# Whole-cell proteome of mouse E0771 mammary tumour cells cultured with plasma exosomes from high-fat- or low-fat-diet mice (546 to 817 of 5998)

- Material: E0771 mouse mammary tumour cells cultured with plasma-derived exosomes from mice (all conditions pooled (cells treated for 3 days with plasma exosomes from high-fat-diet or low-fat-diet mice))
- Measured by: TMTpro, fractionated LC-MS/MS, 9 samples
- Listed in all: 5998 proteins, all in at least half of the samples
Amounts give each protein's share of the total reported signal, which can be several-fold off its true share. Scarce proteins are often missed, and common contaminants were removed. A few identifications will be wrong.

- Nup98 (Nuclear pore complex protein Nup98-Nup96)  0.044%
- Srsf10 (Serine/arginine-rich splicing factor 10)  0.044%
- Sub1 (Activated RNA polymerase II transcriptional coactivator p15)  0.044%
- Ran (GTP-binding nuclear protein Ran)  0.044%
- Ywhaz (14-3-3 protein zeta/delta)  0.044%
- Afdn (Afadin)  0.044%
- Srm (Spermidine synthase)  0.044%
- Rcn1 (Reticulocalbin-1)  0.044%
- Adh5 (Alcohol dehydrogenase class-3)  0.044%
- Cluh (Clustered mitochondria protein homolog)  0.043%
- Ddx39a (ATP-dependent RNA helicase DDX39A)  0.043%
- Rnh1 (Ribonuclease inhibitor)  0.043%
- G3bp2 (Ras GTPase-activating protein-binding protein 2)  0.043%
- Mtdh (Protein LYRIC)  0.043%
- Hcfc1 (Host cell factor 1)  0.043%
- Rsl1d1 (Ribosomal L1 domain-containing protein 1)  0.043%
- Mrto4 (mRNA turnover protein 4 homolog)  0.043%
- Brd4 (Bromodomain-containing protein 4)  0.043%
- Elavl1 (ELAV-like protein 1)  0.043%
- Rps5 (Small ribosomal subunit protein uS7)  0.043%
- Gtf2i (General transcription factor II-I)  0.043%
- Ptgr1 (Prostaglandin reductase 1)  0.043%
- Pgm1 (Phosphoglucomutase-1)  0.043%
- Plod3 (Multifunctional procollagen lysine hydroxylase and glycosyltransferase LH3)  0.042%
- Pak2 (Serine/threonine-protein kinase PAK 2)  0.042%
- Mapre1 (Microtubule-associated protein RP/EB family member 1)  0.042%
- Cndp2 (Cytosolic non-specific dipeptidase)  0.042%
- Dars1 (Aspartate--tRNA ligase, cytoplasmic)  0.042%
- Fkbp10 (Peptidyl-prolyl cis-trans isomerase FKBP10)  0.042%
- Prpsap1 (Phosphoribosyl pyrophosphate synthase-associated protein 1)  0.042%
- Myo7a (Unconventional myosin-VIIa)  0.042%
- Capzb (F-actin-capping protein subunit beta)  0.041%
- Gcn1 (Stalled ribosome sensor GCN1)  0.041%
- Wnk1 (Serine/threonine-protein kinase WNK1)  0.041%
- Safb (Scaffold attachment factor B1)  0.041%
- Utp11 (Probable U3 small nucleolar RNA-associated protein 11)  0.041%
- Tmem109 (Voltage-gated monoatomic cation channel TMEM109)  0.041%
- Ap3b1 (AP-3 complex subunit beta-1)  0.041%
- Tsg101 (Tumor susceptibility gene 101 protein)  0.041%
- Ndufa8 (NADH dehydrogenase [ubiquinone] 1 alpha subcomplex subunit 8)  0.041%
- Vcl (Vinculin)  0.041%
- Prpf6 (Pre-mRNA-processing factor 6)  0.041%
- Ero1a (ERO1-like protein alpha)  0.041%
- Gls (Glutaminase kidney isoform, mitochondrial)  0.041%
- Ptms (Parathymosin)  0.04%
- Cdc42 (Cell division control protein 42 homolog)  0.04%
- Park7 (Parkinson disease protein 7 homolog)  0.04%
- Pebp1 (Phosphatidylethanolamine-binding protein 1)  0.04%
- Huwe1 (E3 ubiquitin-protein ligase HUWE1)  0.04%
- Rrs1 (Ribosome biogenesis regulatory protein homolog)  0.04%
- Fn1 (Fibronectin)  0.04%
- Aifm1 (Apoptosis-inducing factor 1, mitochondrial)  0.04%
- P4ha1 (Prolyl 4-hydroxylase subunit alpha-1)  0.04%
- Celf1 (CUGBP Elav-like family member 1)  0.04%
- Psma5 (Proteasome subunit alpha type-5)  0.04%
- Psma7 (Proteasome subunit alpha type-7)  0.04%
- Ttc1 (Tetratricopeptide repeat protein 1)  0.04%
- Rad50 (DNA repair protein RAD50)  0.04%
- Usp19 (Ubiquitin carboxyl-terminal hydrolase 19)  0.04%
- Nup214 (Nuclear pore complex protein Nup214)  0.04%
- Hells (Lymphocyte-specific helicase)  0.04%
- Vat1 (Synaptic vesicle membrane protein VAT-1 homolog)  0.04%
- Gnl2 (Nucleolar GTP-binding protein 2)  0.04%
- RTRAF (RNA transcription, translation and transport factor protein)  0.04%
- Prep (Prolyl endopeptidase)  0.04%
- Dync1i2 (Cytoplasmic dynein 1 intermediate chain 2)  0.04%
- Gigyf2 (GRB10-interacting GYF protein 2)  0.04%
- Rpl23 (Large ribosomal subunit protein uL14)  0.039%
- Pygb (Glycogen phosphorylase, brain form)  0.039%
- Snrpb/Snrpn (Small nuclear ribonucleoprotein-associated protein B)  0.039%
- Txnl1 (Thioredoxin-like protein 1)  0.039%
- Mlkl (Mixed lineage kinase domain-like protein)  0.039%
- Nsun2 (RNA cytosine C(5)-methyltransferase NSUN2)  0.039%
- Nvl (Nuclear valosin-containing protein-like)  0.039%
- Wdr3 (WD repeat-containing protein 3)  0.039%
- Txlna (Alpha-taxilin)  0.039%
- Csrp1 (Cysteine and glycine-rich protein 1)  0.039%
- Eif3b (Eukaryotic translation initiation factor 3 subunit B)  0.039%
- Pycr2 (Pyrroline-5-carboxylate reductase 2)  0.039%
- Pdlim1 (PDZ and LIM domain protein 1)  0.038%
- Anxa4 (Annexin A4)  0.038%
- Nup50 (Nuclear pore complex protein Nup50)  0.038%
- Flii (Protein flightless-1 homolog)  0.038%
- Ubr4 (E3 ubiquitin-protein ligase UBR4)  0.038%
- Kpnb1 (Importin subunit beta-1)  0.038%
- Noc2l (Nucleolar complex protein 2 homolog)  0.038%
- Tcerg1 (Transcription elongation regulator 1)  0.038%
- Syne2 (Nesprin-2)  0.038%
- Rnf20 (E3 ubiquitin-protein ligase BRE1A)  0.038%
- Ythdf2 (YTH domain-containing family protein 2)  0.038%
- Ddx18 (ATP-dependent RNA helicase DDX18)  0.038%
- Prpf4 (U4/U6 small nuclear ribonucleoprotein Prp4)  0.038%
- Mpp1 (55 kDa erythrocyte membrane protein)  0.038%
- Pcbp2 (Poly(rC)-binding protein 2)  0.038%
- Top2b (DNA topoisomerase 2-beta)  0.037%
- Rnmt (mRNA cap guanine-N(7) methyltransferase)  0.037%
- Cpne1 (Copine-1)  0.037%
- Anxa3 (Annexin A3)  0.037%
- Tsn (Translin)  0.037%
- Sec31a (Protein transport protein Sec31A)  0.037%
- Pcm1 (Pericentriolar material 1 protein)  0.037%
- Trim28 (Transcription intermediary factor 1-beta)  0.037%
- Anp32a (Acidic leucine-rich nuclear phosphoprotein 32 family member A)  0.037%
- Dek (Protein DEK)  0.037%
- Sart1 (U4/U6.U5 tri-snRNP-associated protein 1)  0.037%
- Xpnpep1 (Xaa-Pro aminopeptidase 1)  0.037%
- Erp44 (Endoplasmic reticulum resident protein 44)  0.037%
- Aurka (Aurora kinase A)  0.037%
- Morf4l1 (Mortality factor 4-like protein 1)  0.037%
- Clic4 (Chloride intracellular channel protein 4)  0.037%
- Pnn (Pinin)  0.036%
- Hsd17b4 (Peroxisomal multifunctional enzyme type 2)  0.036%
- Rbbp6 (E3 ubiquitin-protein ligase RBBP6)  0.036%
- Ppp1ca (Serine/threonine-protein phosphatase PP1-alpha catalytic subunit)  0.036%
- Plin3 (Perilipin-3)  0.036%
- Cenpe (Centromere-associated protein E)  0.036%
- Bag3 (BAG family molecular chaperone regulator 3)  0.036%
- Snu13 (NHP2-like protein 1)  0.036%
- Cherp (Calcium homeostasis endoplasmic reticulum protein)  0.036%
- Nploc4 (Nuclear protein localization protein 4 homolog)  0.036%
- Psmc1 (26S proteasome regulatory subunit 4)  0.036%
- Hadha (Trifunctional enzyme subunit alpha, mitochondrial)  0.036%
- H1-4 (Histone H1.4)  0.035%
- Sf3b3 (Splicing factor 3B subunit 3)  0.035%
- Cavin1 (Caveolae-associated protein 1)  0.035%
- Psmc2 (26S proteasome regulatory subunit 7)  0.035%
- Aprt (Adenine phosphoribosyltransferase)  0.035%
- Fth1 (Ferritin heavy chain)  0.035%
- Rnpep (Aminopeptidase B)  0.035%
- Anxa7 (Annexin A7)  0.035%
- Hnrnpll (Heterogeneous nuclear ribonucleoprotein L-like)  0.035%
- Rnf2 (E3 ubiquitin-protein ligase RING2)  0.035%
- Prpf3 (U4/U6 small nuclear ribonucleoprotein Prp3)  0.035%
- Gstp1/Gstp2 (Glutathione S-transferase P 1)  0.035%
- Tfrc (Transferrin receptor protein 1)  0.035%
- Ptges3 (Prostaglandin E synthase 3)  0.035%
- Mfap1b/Mfap1a (Microfibrillar-associated protein 1B)  0.035%
- Pnp (Purine nucleoside phosphorylase)  0.035%
- Tnks1bp1 (182 kDa tankyrase-1-binding protein)  0.034%
- Baz1b (Tyrosine-protein kinase BAZ1B)  0.034%
- Myef2 (Myelin expression factor 2)  0.034%
- Chmp4b (Charged multivesicular body protein 4b)  0.034%
- G3bp1 (Ras GTPase-activating protein-binding protein 1)  0.034%
- Lamc1 (Laminin subunit gamma-1)  0.034%
- Arhgef1 (Rho guanine nucleotide exchange factor 1)  0.034%
- Akr1a1 (Aldo-keto reductase family 1 member A1)  0.034%
- Ptbp1 (Polypyrimidine tract-binding protein 1)  0.034%
- Hmox1 (Heme oxygenase 1)  0.034%
- Rdx (Radixin)  0.034%
- Psmd3 (26S proteasome non-ATPase regulatory subunit 3)  0.034%
- Mat2a (S-adenosylmethionine synthase isoform type-2)  0.034%
- Atp2a2 (Sarcoplasmic/endoplasmic reticulum calcium ATPase 2)  0.034%
- Gtf2e2 (General transcription factor IIE subunit 2)  0.034%
- Ppp5c (Serine/threonine-protein phosphatase 5)  0.034%
- Eif6 (Eukaryotic translation initiation factor 6)  0.034%
- Rps15a (Small ribosomal subunit protein uS8)  0.033%
- Tgm2 (Protein-glutamine gamma-glutamyltransferase 2)  0.033%
- Ywhaq (14-3-3 protein theta)  0.033%
- Gart (Trifunctional purine biosynthetic protein adenosine-3)  0.033%
- Pdap1 (28 kDa heat- and acid-stable phosphoprotein)  0.033%
- Ctsz (Cathepsin Z)  0.033%
- Vps35l (VPS35 endosomal protein-sorting factor-like)  0.033%
- Eif3e (Eukaryotic translation initiation factor 3 subunit E)  0.033%
- Ptpn11 (Tyrosine-protein phosphatase non-receptor type 11)  0.033%
- Trim25 (E3 ubiquitin/ISG15 ligase TRIM25)  0.033%
- Hnrnph1 (Heterogeneous nuclear ribonucleoprotein H)  0.033%
- Hnrnpul2 (Heterogeneous nuclear ribonucleoprotein U-like protein 2)  0.033%
- Mdh1 (Malate dehydrogenase, cytoplasmic)  0.033%
- Dido1 (Death-inducer obliterator 1)  0.033%
- Caprin1 (Caprin-1)  0.033%
- Chtop (Chromatin target of PRMT1 protein)  0.033%
- Hk2 (Hexokinase-2)  0.033%
- Rack1 (Small ribosomal subunit protein RACK1)  0.033%
- Srp68 (Signal recognition particle subunit SRP68)  0.033%
- Msh2 (DNA mismatch repair protein Msh2)  0.032%
- Gtf2f2 (General transcription factor IIF subunit 2)  0.032%
- Map2k2 (Dual specificity mitogen-activated protein kinase kinase 2)  0.032%
- Septin2 (Septin-2)  0.032%
- Eif4a3 (Eukaryotic initiation factor 4A-III)  0.032%
- Psme3 (Proteasome activator complex subunit 3)  0.032%
- Ube2v1 (Ubiquitin-conjugating enzyme E2 variant 1)  0.032%
- Wdr12 (Ribosome biogenesis protein WDR12)  0.032%
- Lap3 (Cytosol aminopeptidase)  0.032%
- Eif3k (Eukaryotic translation initiation factor 3 subunit K)  0.032%
- Myo9b (Unconventional myosin-IXb)  0.032%
- Gnb1 (Guanine nucleotide-binding protein G(I)/G(S)/G(T) subunit beta-1)  0.032%
- Eif3i (Eukaryotic translation initiation factor 3 subunit I)  0.032%
- Ppig (Peptidyl-prolyl cis-trans isomerase G)  0.032%
- Ybx1 (Y-box-binding protein 1)  0.032%
- Pds5a (Sister chromatid cohesion protein PDS5 homolog A)  0.032%
- Fubp1 (Far upstream element-binding protein 1)  0.032%
- Hnrnpdl (Heterogeneous nuclear ribonucleoprotein D-like)  0.032%
- Ckap4 (Cytoskeleton-associated protein 4)  0.032%
- Eea1 (Early endosome antigen 1)  0.032%
- Bcat1 (Branched-chain-amino-acid aminotransferase, cytosolic)  0.031%
- Hibch (3-hydroxyisobutyryl-CoA hydrolase, mitochondrial)  0.031%
- Ubr5 (E3 ubiquitin-protein ligase UBR5)  0.031%
- P4ha2 (Prolyl 4-hydroxylase subunit alpha-2)  0.031%
- Rpl36a (Large ribosomal subunit protein eL42)  0.031%
- Ewsr1 (RNA-binding protein EWS)  0.031%
- Fam98b (Protein FAM98B)  0.031%
- Gatm (Glycine amidinotransferase, mitochondrial)  0.031%
- Aatf (Protein AATF)  0.031%
- Anpep (Aminopeptidase N)  0.031%
- Naa50 (N-alpha-acetyltransferase 50)  0.031%
- Snx5 (Sorting nexin-5)  0.031%
- Hmgcs1 (Hydroxymethylglutaryl-CoA synthase, cytoplasmic)  0.031%
- Nufip2 (FMR1-interacting protein NUFIP2)  0.031%
- Rps27l (Small ribosomal subunit protein eS27-like)  0.031%
- Rps24 (Small ribosomal subunit protein eS24)  0.031%
- Chd1 (Chromodomain-helicase-DNA-binding protein 1)  0.031%
- Xpo5 (Exportin-5)  0.031%
- Itm2c (Integral membrane protein 2C)  0.031%
- Kif11 (Kinesin-like protein KIF11)  0.031%
- Nol11 (Nucleolar protein 11)  0.031%
- Acaca (Acetyl-CoA carboxylase 1)  0.031%
- Ppm1g (Protein phosphatase 1G)  0.031%
- Ubap2l (Ubiquitin-associated protein 2-like)  0.031%
- Galk1 (Galactokinase)  0.031%
- Baiap2 (BAR/IMD domain-containing adapter protein 2)  0.031%
- Gdi1 (Rab GDP dissociation inhibitor alpha)  0.031%
- Usp9x (Ubiquitin carboxyl-terminal hydrolase 9X)  0.031%
- Triap1 (TP53-regulated inhibitor of apoptosis 1)  0.031%
- Exosc10 (Exosome complex component 10)  0.03%
- Psmb7 (Proteasome subunit beta type-7)  0.03%
- Ubr2 (E3 ubiquitin-protein ligase UBR2)  0.03%
- Tmpo (Lamina-associated polypeptide 2, isoforms alpha/zeta)  0.03%
- Grn (Progranulin)  0.03%
- Cpsf1 (Cleavage and polyadenylation specificity factor subunit 1)  0.03%
- Me1 (NADP-dependent malic enzyme)  0.03%
- Eif4e (Eukaryotic translation initiation factor 4E)  0.03%
- Eif3j1/Eif3j2 (Eukaryotic translation initiation factor 3 subunit J-A)  0.03%
- Gtf2f1 (General transcription factor IIF subunit 1)  0.03%
- Cbfb (Core-binding factor subunit beta)  0.03%
- Nipbl (Nipped-B-like protein)  0.03%
- Capn1 (Calpain-1 catalytic subunit)  0.03%
- Ywhag (14-3-3 protein gamma)  0.03%
- Mthfd1l (Monofunctional C1-tetrahydrofolate synthase, mitochondrial)  0.03%
- Glrx5 (Glutaredoxin-related protein 5, mitochondrial)  0.03%
- Emilin2 (EMILIN-2)  0.03%
- Pdxdc1 (Pyridoxal-dependent decarboxylase domain-containing protein 1)  0.03%
- Nop16 (Nucleolar protein 16)  0.03%
- Psmb1 (Proteasome subunit beta type-1)  0.03%
- Maoa (Amine oxidase [flavin-containing] A)  0.03%
- Nop14 (Nucleolar protein 14)  0.03%
- Psmf1 (Proteasome inhibitor PI31 subunit)  0.03%
- Ak4 (Adenylate kinase 4, mitochondrial)  0.03%
- Tardbp (TAR DNA-binding protein 43)  0.03%
- Sf3a2 (Splicing factor 3A subunit 2)  0.03%
- Ilf3 (Interleukin enhancer-binding factor 3)  0.03%
- Dph2 (2-(3-amino-3-carboxypropyl)histidine synthase subunit 2)  0.029%
- C1qbp (Complement component 1 Q subcomponent-binding protein, mitochondrial)  0.029%
- Rcc1 (Regulator of chromosome condensation)  0.029%
- Sympk (Symplekin)  0.029%
- Stat3 (Signal transducer and activator of transcription 3)  0.029%
- Nifk (MKI67 FHA domain-interacting nucleolar phosphoprotein)  0.029%
- Atxn10 (Ataxin-10)  0.029%
- Ube2l3 (Ubiquitin-conjugating enzyme E2 L3)  0.029%
- Nmt1 (Glycylpeptide N-tetradecanoyltransferase 1)  0.029%
- Hyou1 (Hypoxia up-regulated protein 1)  0.029%
- Atad3a (ATPase family AAA domain-containing protein 3A)  0.029%
- Farsb (Phenylalanine--tRNA ligase beta subunit)  0.029%
- Eif3l (Eukaryotic translation initiation factor 3 subunit L)  0.029%
- Ywhah (14-3-3 protein eta)  0.029%
- Eif2s3x/Eif2s3y (Eukaryotic translation initiation factor 2 subunit 3, X-linked)  0.029%
- Gnai3 (Guanine nucleotide-binding protein G(i) subunit alpha-3)  0.029%
- Srpra (Signal recognition particle receptor subunit alpha)  0.029%
- Spats2 (Spermatogenesis-associated serine-rich protein 2)  0.029%
- Esf1 (ESF1 homolog)  0.029%
- Ube2v2 (Ubiquitin-conjugating enzyme E2 variant 2)  0.029%
- Stau1 (Double-stranded RNA-binding protein Staufen homolog 1)  0.028%
- Knop1 (Lysine-rich nucleolar protein 1)  0.028%